Galk1, Galactokinase, Cricetulus griseus

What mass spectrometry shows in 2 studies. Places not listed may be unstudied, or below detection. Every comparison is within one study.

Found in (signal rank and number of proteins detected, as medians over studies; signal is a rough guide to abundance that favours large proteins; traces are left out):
- V79 cells; rank 160 of 2200 (1 study)
- CHO cells; rank 480 of 1100 (1 study)

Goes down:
- CHO DP-12 cells in fed-batch suspension culture, day 8 | concentrated feed (hyperosmolality) vs control medium addition, day 8 | 1.5-fold (n=4)